Title: LIN7C, Protein lin-7 homolog, Sus scrofa [A0A5G2QBW9]

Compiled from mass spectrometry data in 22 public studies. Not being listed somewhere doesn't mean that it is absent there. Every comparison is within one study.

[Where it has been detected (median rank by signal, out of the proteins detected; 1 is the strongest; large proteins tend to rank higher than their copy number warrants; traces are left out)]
- glomerulus; no. 300 of 1400 (1 study)
- left atrium; no. 1100 of 5200 (1 study)
- pancreas; no. 1200 of 6500 (2 studies, 1200 to 1300)
- left ventricle; no. 1100 of 5000 (1 study)
- right atrium; no. 1200 of 5200 (1 study)
- lung; no. 1200 of 4600 (1 study)
- right ventricle; no. 1300 of 5000 (1 study)
- longissimus dorsi muscle; no. 1400 of 5100 (1 study)
- caudate nucleus; no. 1400 of 5100 (1 study)
- pancreatic ductal organoids; no. 1900 of 8300 (1 study)
- cerebral cortex; no. 1500 of 4600 (1 study)
- kidney; no. 1300 of 3300 (1 study)
- lung; no. 1500 of 4200 (2 studies, 1100 to 1900)
- heart left ventricle; no. 1400 of 3500 (1 study)
- lung lower lobe; no. 1400 of 3200 (1 study)
- anterior pituitary cells; no. 2000 of 6400 (1 study)
- lung upper lobe; no. 1400 of 2900 (1 study)
- liver; no. 2100 of 5600 (1 study)
- cecum; no. 1700 of 3500 (1 study)
- airway leukocytes; no. 1400 of 2400 (1 study)
- endometrium; no. 2300 of 5100 (1 study)
- skeletal muscle; no. 1800 of 3000 (1 study)
- distal colon; no. 1900 of 3200 (1 study)
- ileum; no. 1900 of 3300 (1 study)
- jejunum; no. 2400 of 3500 (1 study)

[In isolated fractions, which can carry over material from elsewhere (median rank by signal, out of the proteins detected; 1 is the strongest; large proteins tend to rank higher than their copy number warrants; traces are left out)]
- gastric parietal cells, stimulation-associated vesicles; no. 200 of 2400 (1 study)
- gastric parietal cells, tubulovesicles; no. 220 of 2400 (1 study)
- seminal plasma, extracellular vesicles; no. 210 of 1700 (3 studies, 200 to 390)